# HspB8 (RE23625p), Drosophila melanogaster

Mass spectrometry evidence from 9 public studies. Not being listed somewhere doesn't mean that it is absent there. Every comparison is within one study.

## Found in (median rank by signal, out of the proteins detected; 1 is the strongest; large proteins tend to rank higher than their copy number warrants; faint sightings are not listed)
* prepupa — no. 210 of 6900 (1 study)
* whole body — no. 200 of 4300 (2 studies, 120 to 270)
* head — no. 300 of 5300 (3 studies, 300 to 310)
* larva — no. 440 of 5000 (1 study)
* flight muscle — no. 310 of 2200 (1 study)

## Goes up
* P. entomophila infection (16 h) vs uninfected, in dissected guts of adult male Drosophila melanogaster: 1.9× (n=5)
* P. entomophila infection (16 h) vs uninfected, in dissected guts of adult female Drosophila melanogaster: 2.2× (n=5)
* salm knockdown vs wild type, in indirect flight muscles of adult Drosophila melanogaster: 6.8× (n=2)

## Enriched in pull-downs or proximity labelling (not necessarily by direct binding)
* Cmb:GFP with GFP nanobody-TurboID vs flies without Cmb:GFP, in streptavidin pull-downs from testes lysates of Drosophila expressing GFP nanobody-TurboID: 2.5× (n=3)

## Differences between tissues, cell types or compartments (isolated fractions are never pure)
* jump muscle vs flight muscle, in Drosophila melanogaster: 2.8× higher (n=2)